**Bos taurus SRSF1, Serine/arginine-rich splicing factor 1 [Q0VCY7]**

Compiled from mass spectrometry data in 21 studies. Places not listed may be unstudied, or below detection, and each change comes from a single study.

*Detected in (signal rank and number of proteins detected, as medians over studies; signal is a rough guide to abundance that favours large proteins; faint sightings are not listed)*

- soft palate epithelial cells (Bos taurus with Foot-and-mouth disease virus): #79 of 2400 (1 study)
- cumulus cells: #97 of 2100 (1 study)
- myoblasts: #190 of 4800 (1 study)
- blastocyst: #260 of 2200 (2 studies, 210 to 300)
- anterior pituitary: #360 of 3800 (1 study)
- testis: #400 of 4400 (1 study)
- arcuate nucleus: #460 of 4300 (1 study)
- granulosa cells: #580 of 4100 (1 study)
- MDBK cells: #510 of 3100 (1 study)
- MDBK cells (Bos taurus with Caprine alphaherpesvirus 1): #560 of 3100 (1 study)
- endometrial epithelial cells: #420 of 1700 (1 study)
- corpus luteum: #450 of 1700 (1 study)
- liver: #330 of 720 (1 study)
- peripheral blood lymphocytes: #570 of 1900 (1 study)
- rumen wall: #340 of 560 (1 study)
- kidney: #1200 of 5200 (1 study)
- rumen epithelium: #980 of 3000 (1 study)
- milk somatic cells: #750 of 1500 (1 study)

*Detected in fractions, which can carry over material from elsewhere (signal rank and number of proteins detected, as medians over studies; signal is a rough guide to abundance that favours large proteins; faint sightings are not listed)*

- endometrium, decellularized extracellular matrix: #240 of 1900 (1 study)
- ovarian medulla, decellularized extracellular matrix: #260 of 2200 (1 study)
- ovarian cortex, decellularized extracellular matrix: #510 of 1900 (1 study)
- oviduct, decellularized extracellular matrix: #590 of 2500 (1 study)

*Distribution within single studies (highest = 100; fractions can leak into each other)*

- ovarian medulla decellularized extracellular matrix 100, endometrium decellularized extracellular matrix 83, oviduct decellularized extracellular matrix 43, ovarian cortex decellularized extracellular matrix 40

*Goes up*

- blastocyst vs 8-12 cell stage, in pools of 4 in vivo-developed embryos from Holstein donor cows: 12-fold (n=4)

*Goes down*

- mechanical injury vs uninjured, in culture medium of knee articular cartilage explants from 1-2-week-old calves: 2.2-fold (n=3)
- injury plus cytokines vs untreated, in culture medium of knee articular cartilage explants from 1-2-week-old calves: 1.6-fold (n=3)
- pregnancy month >7 vs month 1-2, in corpus luteum of German Fleckvieh dairy cows: 2.7-fold (n=8)
- heat inactivation after EV depletion vs no heat inactivation, in small extracellular vesicles isolated by ultracentrifugation from foetal bovine serum: 7-fold (n=3)

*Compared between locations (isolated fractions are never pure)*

- endometrium vs oviduct, in Bos taurus decellularized extracellular matrix: 2-fold higher (n=10)
- ovarian cortex vs ovarian medulla, in Bos taurus decellularized extracellular matrix: 2.4-fold lower (n=10)